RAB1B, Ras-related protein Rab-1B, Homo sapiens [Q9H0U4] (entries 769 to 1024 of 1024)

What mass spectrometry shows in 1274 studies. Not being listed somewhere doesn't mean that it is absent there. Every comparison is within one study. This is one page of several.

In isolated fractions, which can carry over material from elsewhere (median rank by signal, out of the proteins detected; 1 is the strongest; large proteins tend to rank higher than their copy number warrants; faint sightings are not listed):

platelets, extracellular vesicles — #120 of 810 (1 study)
virions (Human betaherpesvirus 5 with Homo sapiens) — #240 of 2800 (1 study)
HPDE6-C7 cells, cell-derived extracellular matrix — #110 of 570 (1 study)
P493-6 cells, membranes — #240 of 2700 (1 study)
HEK293T cells, mitochondria — #250 of 2800 (3 studies, 84 to 580)
H69AR cells, membranes — #140 of 830 (1 study)
IMR-90 cells, insoluble fraction — #400 of 7300 (1 study)
cerebral cortex, microvessels — #370 of 6100 (1 study)
16HBE14o- cells, microvesicles — #310 of 3800 (1 study)
T cells, extracellular vesicles — #120 of 560 (1 study)
subventricular zone, extracellular matrix — #140 of 700 (1 study)
NGP cells, plasma membrane — #400 of 5500 (1 study)
NB-EBC1 cells, plasma membrane — #390 of 5000 (1 study)
cardiac progenitor cells, extracellular vesicles — #180 of 1100 (1 study)
HEK293T cells, microsomes — #450 of 6400 (1 study)
MDA-MB-231 cells, exosomes — #130 of 530 (1 study)
middle frontal gyrus, membranes — #240 of 1700 (1 study)
A3.01 cells, extracellular vesicles — #160 of 770 (1 study)
kidney tubulointerstitium, cellular fraction — #260 of 2000 (1 study)
OMM2.5 cells, extracellular vesicles — #240 of 1600 (1 study)
seminal plasma, extracellular vesicles — #290 of 2200 (1 study)
MCF10A cells, extracellular vesicles — #280 of 2100 (1 study)
primary NK cells, extracellular vesicles — #260 of 1700 (1 study)
kidney organoids, extracellular matrix — #370 of 3500 (1 study)
16HBE14o- cells, extracellular vesicles — #210 of 1200 (1 study)
BV-173 cells, cell surface — #320 of 2500 (1 study)
RS4;11 cells, cell surface — #330 of 2600 (1 study)
AMO-1 cells, cell surface — #340 of 2800 (2 studies, 330 to 350)
HD-MB03 cells, nucleus — #300 of 2200 (1 study)
HCT116 cells, extracellular vesicles — #160 of 630 (1 study)
AC16 cells, extracellular vesicles — #300 of 2000 (1 study)
white matter, extracellular vesicles — #400 of 3500 (1 study)
neutrophils, neutrophil extracellular traps — #170 of 640 (1 study)
SH-SY5Y cells, plasma membrane — #460 of 4600 (1 study)
RPMI 8226 cells, cell surface — #330 of 2400 (1 study)
bone marrow, extracellular vesicles — #220 of 950 (1 study)
SUP-B15 cells, cell surface — #350 of 2300 (1 study)
Expi293F cells, extracellular vesicles — #400 of 2900 (1 study)
NLF cells, plasma membrane — #490 of 4300 (1 study)
skin, amyloid fibril extract — #320 of 1900 (1 study)
EBV B lymphoblastoid cells, cell surface — #390 of 2700 (1 study)
MDA-MB-231 cells, membranes — #490 of 4300 (1 study)
HUVEC, extracellular vesicles (Homo sapiens with Zika virus) — #190 of 660 (1 study)
red blood cells, membranes — #250 of 1100 (1 study)
HEK293F cells, microsomes — #450 of 3500 (1 study)
blood plasma, extracellular vesicles — #240 of 950 (7 studies, 89 to 490)
fibroblasts, organelles (Homo sapiens with Murine respirovirus) — #630 of 6700 (1 study)
16HBE14o- cells, microvesicles (Homo sapiens with Mycobacteroides abscessus) — #520 of 4500 (1 study)
TOM-1 cells, cell surface — #380 of 2300 (1 study)
fibroblasts, organelles — #670 of 6700 (1 study)
glioma cells, extracellular vesicles — #260 of 980 (1 study)
HEK293T cells, extracellular vesicles — #500 of 3400 (2 studies, 490 to 510)
IMR-5 cells, plasma membrane — #600 of 4500 (1 study)
lung adenocarcinoma cell lines, membranes — #420 of 2200 (1 study)
Huh7 cells, polysomes — #290 of 990 (1 study)
retina, extracellular vesicles — #330 of 1300 (1 study)
Kelly cells, plasma membrane — #530 of 3400 (1 study)
neuroblastoma xenograft, plasma membrane — #620 of 4300 (1 study)
REH cells, cell surface — #460 of 2300 (1 study)
iPSC-derived astrocytes, extracellular vesicles (Homo sapiens with JC polyomavirus) — #580 of 3600 (1 study)
breast adipose tissue, extracellular vesicles — #470 of 2300 (1 study)
myeloma plasma cells, cell surface — #440 of 2000 (1 study)
HIPEC cells, extracellular vesicles — #470 of 2200 (1 study)
SEM cells, cell surface — #490 of 2400 (1 study)
DOK cells, migrasomes — #480 of 2300 (1 study)
iPSC-derived astrocytes, extracellular vesicles — #620 of 3600 (1 study)
HEK293F cells, cytoplasm — #790 of 5700 (1 study)
HIPEC cells, extracellular vesicles (Homo sapiens with Human betaherpesvirus 5) — #500 of 2300 (1 study)
SK-N-BE(2)-C cells, plasma membrane — #740 of 4900 (1 study)
metastatic melanoma tissue, extracellular vesicles — #830 of 6000 (1 study)
angular gyrus, Sarkosyl-soluble fraction — #680 of 4000 (1 study)
U2OS cells, microtubule-enriched residue — #570 of 2800 (1 study)
RL95-2 cells, extracellular vesicles — #420 of 1400 (1 study)
HEK293 cells, soluble fraction — #760 of 4200 (1 study)
LAPC-4 cells, extracellular vesicles — #910 of 5600 (1 study)
retina, RIPA buffer extract — #820 of 4600 (1 study)
ascites, extracellular vesicles — #660 of 2900 (1 study)
HCT116 cells, membranes — #680 of 3100 (2 studies, 540 to 810)
mesenchymal stromal cells, extracellular vesicles — #570 of 2200 (1 study)
N/TERT keratinocytes, cell surface — #660 of 2800 (1 study)
BEAS-2B cells, nucleus — #750 of 3600 (1 study)
C91/PL cells, virions (Homo sapiens with Human T-lymphotropic virus 1) — #580 of 2100 (1 study)
MEG-01 cells, secretome — #620 of 2300 (1 study)
HCT116 cells, cytoplasm — #670 of 2700 (1 study)
K562 cells, NP-40-soluble fraction — #960 of 5400 (1 study)
angular gyrus, sarkosyl-insoluble fraction — #1100 of 7500 (1 study)
MDA-MB-231 cells, cytosol — #860 of 4200 (1 study)
HCT116 cells, mitochondria — #700 of 2700 (1 study)
SK-N-AS cells, plasma membrane — #890 of 4400 (1 study)
retina, lysis buffer extract — #930 of 4400 (1 study)
foreskin fibroblasts, cytoplasm — #1100 of 5900 (1 study)
HEK293T cells, lysosomes — #740 of 2700 (1 study)
Jurkat cells, extracellular vesicles — #780 of 3100 (2 studies, 310 to 1300)
Caco-2 cells, membranes — #730 of 2600 (1 study)
fetal cortex cerebroids, insoluble extracellular matrix fraction — #740 of 2500 (1 study)
K562 cells, mitochondria insoluble fraction — #780 of 2700 (1 study)
naive pluripotent stem cells, chromatin — #1200 of 5600 (1 study)
A549 cells, late endosomes (Homo sapiens with Influenza A virus) — #1300 of 7200 (1 study)
liver, low-speed pellet — #1000 of 3600 (1 study)
fibroblasts, cytosol — #1300 of 6100 (1 study)
retinal pigment epithelium, mitochondria-enriched fraction — #1100 of 4100 (1 study)
liver, microsomes — #1100 of 3800 (1 study)
fibroblasts, cytosol (Homo sapiens with Murine respirovirus) — #1400 of 5900 (1 study)
brain white matter, myelin — #1300 of 4600 (1 study)
spinal cord, synaptoneurosomes — #1400 of 5500 (1 study)
MDA-MB-231 cells, nucleus — #1300 of 4600 (1 study)
HCT116 cells, nucleus — #1400 of 4700 (1 study)
fibroblasts, nucleus — #1900 of 6600 (1 study)
fibroblasts, nucleus (Homo sapiens with Murine respirovirus) — #2000 of 6600 (1 study)
A549 cells, early endosomes (Homo sapiens with Influenza A virus) — #2200 of 7400 (1 study)

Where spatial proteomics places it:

plasma membrane (UniProt gives cytoplasm and membrane) — MRC-5 cells, fibroblasts, A549 cells
Golgi apparatus, including endosome and lysosome (UniProt gives cytoplasm and membrane) — HCC827 cells, MCF7 cells, NCI-H322 cells, U251 cells
golgi apparatus (UniProt gives cytoplasm and membrane) — liver, HEK293 cells, SGBS adipocytes

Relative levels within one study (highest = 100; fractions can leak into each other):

pleura cancer cell lines 100, upper aerodigestive tract cancer cell lines 59, central nervous system cancer cell lines 49, breast cancer cell lines 48, down to autonomic ganglia cancer cell lines 19
HCC1419 cells 100, T47D cells 95, MCF7 cells 80, HCC38 cells 60, down to CAL-51 cells 43
foreskin fibroblasts 100, embryoid bodies 53, induced pluripotent stem cells 48
HT-29 cells 100, RKO cells 55, induced pluripotent stem cells 49
foreskin fibroblasts 100, embryonic stem cells 58, embryoid bodies 55
KOPN-8 cells cell surface 100, BEL-1 cells cell surface 69, SUP-B15 cells cell surface 39, TOM-1 cells cell surface 37, down to SEM cells cell surface 25
KG-1a cells 100, ME-1 cells 100, SET-2 cells 72, OCI-AML2 cells 72, down to Kasumi-1 cells 26
SK-MEL-3 cells 100, SH-4 cells 90, SK-MEL-1 cells 88, G-361 cells 88, down to A375 cells 47
TALL-104 cells 100, COG-LL-394h cells 64, CCRF-HSB-2 cells 63, COG-LL-332h cells 62, down to 697 cells 40
TT cells 100, SU.86.86 cells 76, COR-L24 cells 46, KYSE-270 cells 32
foreskin fibroblasts 100, embryonic stem cells 57, 2102Ep cells 43
PNT2 cells membranes 100, SK-BR-3 cells membranes 98, Caco-2 cells membranes 35
HUVEC 100, iPSC-derived endothelial cells 90, induced pluripotent stem cells 42
SNU-387 cells 100, Huh7 cells 50, Hep3B cells 37, PLC/PRF/5 cells 24, down to SNU-182 cells 13
PANC-1 cells 100, AsPC-1 cells 89, HPAC cells 66, SW1990 cells 51, down to Panc 10.05 cells 36
SNU-387 cells 100, Huh7 cells 51, Hep3B cells 37, PLC/PRF/5 cells 25, down to SNU-182 cells 13
SK-OV-3 cells 100, CaOV3 cells 100, ES-2 cells 86, KURAMOCHI cells 78, down to A2780 cells 49
bone marrow reticulocytes 100, reticulocytes 30, red blood cells 20
fractions of HEK293T cells: REEP5-positive ER membrane vesicles 100, microsomes 26, whole 10
fractions of HEK293T cells: SEC61b-positive ER membrane vesicles 100, microsomes 38, whole 15

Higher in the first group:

bone marrow (immature) reticulocytes vs circulating reticulocytes, in human bone marrow reticulocytes vs human circulating reticulocytes isolated from peripheral blood: 2.8x (n=4)
60 days of differentiation vs undifferentiated stem cells, in human neocortex-derived neuroepithelial stem cell cultures: 1.6x (n=3)
90 days of differentiation vs undifferentiated stem cells, in human neocortex-derived neuroepithelial stem cell cultures: 2.4x (n=3)
gefitinib-resistant HCC827/GR vs parental HCC827, in human HCC827 lung adenocarcinoma cells: 1.8x (n=3)
cysteine-free medium vs complete medium (24 h), in human HEK293T cells: 1.6x (n=4)
MG132 vs DMSO in cysteine-free medium, in human HEK293T cells: 2.5x (n=4)
MLN4924 vs DMSO in cysteine-free medium, in human HEK293T cells: 2x (n=4)
day 12 of HC3X differentiation vs day 0 undifferentiated, in human induced pluripotent stem cells undergoing hepatogenic differentiation: 1.8x (n=4)
day 20 of HC3X differentiation vs day 0 undifferentiated, in human induced pluripotent stem cells undergoing hepatogenic differentiation: 2x (n=4)
day 7 vs day 0 of differentiation, in human imBMEP-A immortalized bone marrow erythroid progenitor cells: 1.5x (n=8)
induced hepatocytes vs iPSCs, both control, in induced hepatocytes differentiated from human iPSCs in culture vs human induced pluripotent stem cells: 1.8x (n=5)
iPSC-derived endothelial cells (day 21) vs undifferentiated iPSCs, in human iPSC-derived endothelial cells vs human induced pluripotent stem cells: 2.2x (n=3)
day 17 of differentiation vs day 0, in human induced pluripotent stem cells differentiated into keratinocytes in culture: 1.7x (n=5)
day 7 of neuronal differentiation vs undifferentiated iPSCs, in human KOLF2.1J iPSCs differentiated into neurons in culture: 3x (n=5)
day 10 of neuronal differentiation vs undifferentiated iPSCs, in human KOLF2.1J iPSCs differentiated into neurons in culture: 3.5x (n=5)
day 14 of neuronal differentiation vs undifferentiated iPSCs, in human KOLF2.1J iPSCs differentiated into neurons in culture: 4.3x (n=5)
day 21 of neuronal differentiation vs undifferentiated iPSCs, in human KOLF2.1J iPSCs differentiated into neurons in culture: 4.8x (n=5)
day 28 of neuronal differentiation vs undifferentiated iPSCs, in human KOLF2.1J iPSCs differentiated into neurons in culture: 4.7x (n=5)
day 4 of differentiation vs day 0 iPSCs, in human Ff-I01 iPSCs differentiated into hepatocyte-like cells in 2D culture: 1.4x (n=2)
day 11 of differentiation vs day 0 iPSCs, in human Ff-I01 iPSCs differentiated into hepatocyte-like cells in 2D culture: 1.5x (n=3)
day 13 of differentiation vs day 0 iPSCs, in human Ff-I01 iPSCs differentiated into hepatocyte-like cells in 2D culture: 1.9x (n=3)
day 17 of differentiation vs day 0 iPSCs, in human Ff-I01 iPSCs differentiated into hepatocyte-like cells in 2D culture: 3.4x (n=2)
day 21 of differentiation vs day 0 iPSCs, in human Ff-I01 iPSCs differentiated into hepatocyte-like cells in 2D culture: 2.9x (n=3)
basal-out suspension culture vs Matrigel culture, both in differentiation medium for 6 days, in human jejunal enteroids derived from adult stem cells: 1.5x (n=4)
apical-out suspension culture vs Matrigel culture, both in differentiation medium for 6 days, in human jejunal enteroids derived from adult stem cells: 1.8x (n=4)
chromophobe renal cell carcinoma tumour vs adjacent healthy kidney tissue, in adjacent non-tumour kidney tissue from patients with chromophobe renal cell carcinoma: 2.1x (n=10)
10 nM R1881 vs ethanol vehicle, in human LNCaP cells grown in charcoal-stripped serum medium: 1.9x (n=3)
CL1-5 cell line vs CL1-0 cell line, in membrane proteins from human lung adenocarcinoma cell lines: 4x (n=3)
tamoxifen-resistant (TAMR) vs parental, both serum-starved and unstimulated, in human MCF7 breast cancer cells: 1.6x (n=3)
palbociclib (7 days) vs DMSO, in serum-containing medium, in human MDA-MB-231 breast cancer cells: 1.3x (n=2)
palbociclib (7 days) vs DMSO, in serum-free culture medium of human MDA-MB-231 breast cancer cells: 1.7x (n=3)
MDA-MB-231 triple-negative breast cancer cells vs non-tumorigenic MCF-10A cells, in human MDA-MB-231 breast cancer cells vs human MCF-10A breast epithelial cells: 1.7x (n=9)
100 nM crenolanib vs DMSO control, in extracellular vesicles secreted by human MOLM-14 acute myeloid leukemia cells: 1.3x (n=3)
day 59 duct-like organoids vs day 13 pancreatic progenitors, in pancreatic cells differentiated in vitro from human embryonic stem cell line HUES8: 1.3x (n=3)
PC3 prostate cancer cells vs benign RWPE-1 cells, both in MEM, in human PC3 prostate cancer cells vs human RWPE-1 benign prostate epithelial cells: 1.9x (n=3)
cisplatin-induced drug-resistant cells vs parental, in single human PC3 prostate cancer cells: 1.6x (n=72)
2 days after wounding vs 1 day after wounding, in full-thickness skin biopsies from leg wounds of healthy older adults: 1.5x (n=14)
7 days after wounding vs 1 day after wounding, in full-thickness skin biopsies from leg wounds of healthy older adults: 1.4x (n=14)
Semliki Forest virus infection vs mock, in human THP-1 cells: 2x (n=4)
TNF plus cycloheximide (4 h) vs before treatment, in culture supernatant of human THP-1 cells: 2.3x (n=4)
1 nM R1881 for 14 h vs DMSO, in human VCaP prostate cancer cells after 2 days in hormone-deprived medium: 1.6x (n=3)
1 nM R1881 for 28 h vs DMSO, in human VCaP prostate cancer cells after 2 days in hormone-deprived medium: 1.5x (n=3)
reconditioning with whole blood vs decellularized, in tissue-engineered human veins: 2.2x (n=15)

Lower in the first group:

auranofin vs untreated control, in human A375 melanoma cells: 1.6x (n=3)
SARS-CoV-2 infection vs mock, in primary human brain astrocytes cultured from healthy cortical tissue: 1.3x (n=3)
EBV infection (2 days) vs uninfected, in primary B cells isolated from human peripheral blood and cultured: 1.4x (n=3)
EBV infection (4 days) vs uninfected, in primary B cells isolated from human peripheral blood and cultured: 2.8x (n=3)
EBV infection (7 days) vs uninfected, in primary B cells isolated from human peripheral blood and cultured: 2.5x (n=3)
EBV infection (14 days) vs uninfected, in primary B cells isolated from human peripheral blood and cultured: 2x (n=3)
colon tumour vs non-tumour mucosa, in extracellular vesicles isolated from the interstitium of human colon tissue: 1.6x (n=10)
non-peripartum cardiomyopathy vs healthy donors, in left ventricular myocardium of adult women: 1.3x (n=4)
HNF4A DNA-binding domain deletion vs wild type, at day 9, in hepatic progenitor cells (day 9 of differentiation) derived from human embryonic stem cells: 1.8x (n=4)
25 µM mitragynine (24 h) vs DMSO vehicle, in human HT-29 colorectal adenocarcinoma cells: 2.8x (n=5)
50 µM mitragynine (24 h) vs DMSO vehicle, in human HT-29 colorectal adenocarcinoma cells: 2x (n=5)
ATG12 knockout vs wild type, in day-12 induced neurons derived from human H9 embryonic stem cells: 1.3x (n=3)
iPSC 201B7 vs parental dermal fibroblasts, in human induced pluripotent stem cells 201B7 vs human dermal fibroblasts HDF1388 in culture: 1.8x (n=3)
differentiation day 1 (24 h) vs proliferating myoblasts (day -1), in immortalized human KM155C25 skeletal muscle satellite cells: 1.4x (n=3)
differentiation day 2 (48 h) vs proliferating myoblasts (day -1), in immortalized human KM155C25 skeletal muscle satellite cells: 1.4x (n=3)
differentiation day 3 (72 h) vs proliferating myoblasts (day -1), in immortalized human KM155C25 skeletal muscle satellite cells: 1.8x (n=3)
differentiation day 4 (96 h) vs proliferating myoblasts (day -1), in immortalized human KM155C25 skeletal muscle satellite cells: 1.9x (n=3)
lung adenocarcinoma vs matched adjacent normal lung, in surgically resected lung tissue from lung adenocarcinoma patients: 2.1x (n=22)
classical Hodgkin lymphoma cells vs germinal centre B cells, in laser-microdissected cells from FFPE lymph node tissue of a patient with composite lymphoma: 2.4x (n=4, technical repeats)
differentiated vs undifferentiated, wild type, in human SH-SY5Y neuroblastoma cells: 1.6x (n=3)
leiomyosarcoma vs undifferentiated pleomorphic sarcoma, in formalin-fixed paraffin-embedded soft tissue sarcoma tumours from patients: 1.8x (n=10)

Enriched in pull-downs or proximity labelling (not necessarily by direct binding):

calnexin-HA pull-down vs untagged-cell pull-down, mock-infected, in anti-HA pull-downs of ER-enriched post-mitochondrial fractions from human A549 cells: 2.1x (n=6)
NDUFA9 pull-down vs mitochondrial-targeted control, empty vector, DMSO, in streptavidin pull-downs of mitochondrial fractions from human cultured cells expressing TurboID (BF) fusions: 2.2x (n=3)
ATP5A pull-down vs mitochondrial-targeted control, empty vector, DMSO, in streptavidin pull-downs of mitochondrial fractions from human cultured cells expressing TurboID (BF) fusions: 2.4x (n=3)
TXNDC15-GFP pull-down vs control IP, in GFP pull-downs from human cultured epithelial cells: 3.8x (n=2)
V5-MOSPD2 pull-down vs untagged control pull-down, in anti-V5 nanobody pull-downs from Toxoplasma gondii ME49-infected human foreskin fibroblasts: quantified only in V5-MOSPD2 bait (n=2)
wild-type envelope pull-down vs control pull-down, in anti-FLAG pull-downs from human HaCaT keratinocytes expressing FLAG-tagged dengue virus envelope protein: 7.3x (n=3)
E273T envelope pull-down vs control pull-down, in anti-FLAG pull-downs from human HaCaT keratinocytes expressing FLAG-tagged dengue virus envelope protein: 12x (n=3)
LYN-miniTurbo pull-down vs GFP-miniTurbo, both DMSO, in streptavidin pull-downs of miniTurbo proximity labelling in human Flp-In T-REx 293 cells: 3.6x (n=3)
APEX2-SEC24A vs APEX2 alone, in TECPR2 mutant cells, in human 293T cells expressing APEX2 alone or APEX2-tagged ER exit site components: 2.2x (n=4)
APEX2-SEC31A vs APEX2 alone, in TECPR2 mutant cells, in human 293T cells expressing APEX2 alone or APEX2-tagged ER exit site components: 2.9x (n=4)
AIFM1-HA pull-down vs mock, in anti-HA pull-downs from human HEK293T AIFM1 knockout cells: 5.7x (n=4)
TOMM22-FLAG pull-down vs empty vector pull-down, in anti-FLAG pull-downs from mitochondria of human HEK293T cells: 2.2x (n=4)
TOMM22-FLAG pull-down vs empty vector pull-down, both after tBu-PhoX crosslinking, in anti-FLAG pull-downs from mitochondria of human HEK293T cells: 2.6x (n=5)
BBS6-GFP pull-down vs GFP alone, in anti-GFP pull-downs from human HEK293T cells transfected with GFP constructs: quantified only in BBS6 bait (n=4)
wild-type envelope pull-down vs control pull-down, in anti-FLAG pull-downs from human Huh7 cells expressing FLAG-tagged dengue virus envelope protein: 14x (n=3)
galectin-9 IP vs isotype IgG IP, in anti-galectin-9 immunoprecipitates from human monocyte-derived dendritic cells vs anti-IgG isotype control immunoprecipitates from human monocyte-derived dendritic cells: quantified only in Gal9 IP (n=3)
Ac4GalNAz-labelled pull-down vs vehicle (DMSO) pull-down, in streptavidin pull-downs of newly synthesized extracellular matrix proteins from human NCI-H358 lung carcinoma cells grown in decellularized rat lung scaffolds: quantified only in scaffold Ac4GalNAz (n=3)
OP-1 probe (10 µM) vs null probe (20 µM), in biotin-azide Neutravidin pull-downs of photo-crosslinked probe-labelled proteins from human SJSA-1 cells: 2x (n=4)
PP-2 probe (5 µM) vs null probe (20 µM), in biotin-azide Neutravidin pull-downs of photo-crosslinked probe-labelled proteins from human SJSA-1 cells: 3.3x (n=4)
probe PP-2 vs parent compound without probe, in biotin-neutravidin enrichments of photo-crosslinked, clicked proteins from human SJSA-1 osteosarcoma cells: 2x (n=4)
APEX2-LC3B pull-down vs APEX2 alone, in streptavidin pull-downs from VPS37A knockout human U-2 OS cells expressing FLAG-APEX2, starved for 90 min: 3.7x (n=3)

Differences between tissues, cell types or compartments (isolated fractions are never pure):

embryonal carcinoma cells vs foreskin fibroblasts, in Homo sapiens: 2x lower (n=3)
late vs early endosomes, infected without amphotericin B, in Homo sapiens A549 cells: 2x higher (n=3)
primary adipocytes vs stromal vascular fraction, in Homo sapiens: 1.6x higher (n=7)
EV-rich SEC fraction vs bulk protein SEC fraction, in Homo sapiens ascites: 19x higher (n=12)
density fraction 4 (endo-lysosomal-enriched EVs) vs fraction 1 (plasma membrane-enriched EVs), in extracellular vesicles isolated by density gradient from postmortem brain tissue of individuals with Alzheimer's disease: 2.2x lower (n=8)
density fraction 7 (mitochondria-enriched EVs) vs fraction 4 (endo-lysosomal-enriched EVs), in extracellular vesicles isolated by density gradient from postmortem brain tissue of individuals with Alzheimer's disease: 1.7x lower (n=8)
density fraction 8 vs fraction 1, in extracellular vesicles isolated by density gradient from postmortem brain tissue of individuals with Alzheimer's disease: 1.6x lower (n=5)
P1 subpopulation vs unfractionated bulk sEVs, in Homo sapiens cardiac progenitor cells extracellular vesicles: 1.7x higher (n=4)
P1 vs P2 subpopulation, in small extracellular vesicles from human cardiac progenitor cell cultures, SEC-separated: 1.6x higher (n=4)
membrane/organelle fraction vs cytosol, resting cells, in Homo sapiens CD4+ T cells: 2.4x higher (n=3)
supermeres vs extracellular vesicle pellet, 2D culture, in conditioned medium of human DiFi colorectal cancer cells: 11x lower (n=3)
non-vesicular fraction vs small EVs, in conditioned medium of human DiFi colorectal cancer cells grown in a 3D hollow-fiber bioreactor: quantified only in Small EVs (n=4)
embryonic stem cells vs foreskin fibroblasts, in Homo sapiens: 1.6x lower (n=3)
fibroblasts vs embryonic stem cells, in Homo sapiens: 1.9x higher (n=3)
fibroblastic foci vs IPF alveoli, in laser-capture microdissected formalin-fixed lung tissue from humans: 1.9x lower (n=12)
fibroblasts vs iPSCs, in Homo sapiens: 2.1x higher (n=3)
foreskin fibroblasts vs H9 embryonic stem cells, in Homo sapiens: 1.7x higher (n=3)
foreskin fibroblasts vs HS980 embryonic stem cells, in Homo sapiens: 1.6x higher (n=3)
nuclear vs cytoplasmic fraction, mock-infected, in Homo sapiens foreskin fibroblasts: 4.3x lower (n=3)
nuclear fraction vs cytoplasmic fraction, in Homo sapiens HEK293F cells: 4.9x lower (n=4)
microsomes vs cell lysate, in human HEK293T cells expressing cleavable epitope-tagged REEP5: 2.5x higher (n=3)
microsomes vs cell lysate, in human HEK293T cells expressing cleavable epitope-tagged SEC61b: 2.4x higher (n=3)
HT-29 cells vs iPSCs, in Homo sapiens: 2.1x higher (n=3)
Huh-7 Lunet hepatoma cells vs HEK293 cells, in Homo sapiens: 3.4x higher (n=4)
HUVECs vs iPSCs, in Homo sapiens: 2.3x higher (n=3)
hiPS cells vs HEK293 cells, both carrying inducible KRAB-dCas9, in Homo sapiens: 2.6x higher (n=3)
MCF-7 vs HEK293 cells, in Homo sapiens: 3.2x higher (n=3)
monocytes vs CD8+ T cells, in Homo sapiens: 1.7x higher (n=4)
PC3 vs 22RV1 cells, both vehicle controls in full medium, in Homo sapiens: 2x higher (n=2)
fast-twitch vs slow-twitch fibers, before training, in Homo sapiens skeletal muscle fibers: 1.8x higher (n=5)
small extracellular vesicles vs cell lysate, in human SW480 colorectal cancer cells: 1.6x higher (n=3)
small membrane-bound remnants vs cell lysate, in human SW480 colorectal cancer cells: 1.6x lower (n=3)

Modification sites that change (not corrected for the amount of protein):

S179 phosphorylation (Q9H0U4): 30 min anti-IgM stimulation vs unstimulated, both with DMSO solvent, in human BL-2 Burkitt lymphoma cells: 1.6x higher (n=2)
S179 phosphorylation (Q9H0U4): 10% serum (10 min) vs untreated, in human cardiac myocytes (HCM) in culture: 1.7x higher (n=4)
S75 phosphorylation (Q9H0U4): additional 10% serum (10 min) vs untreated, in human SU-DHL-4 cells: 27x lower (n=4)
T72 phosphorylation (Q9H0U4): 30 min anti-IgM stimulation vs unstimulated, both with DMSO solvent, in human BL-2 Burkitt lymphoma cells: 1.8x higher (n=2)
T72 phosphorylation (Q9H0U4): 10% serum (10 min) vs untreated, in human HaCaT cells: 5.3x higher (n=4)
Y5 phosphotyrosine (Q9H0U4): ETC-159 (56 h) vs vehicle, in orthotopic xenograft tumours of human HPAF-II pancreatic cancer cells in NSG mice: 9x higher (n=5)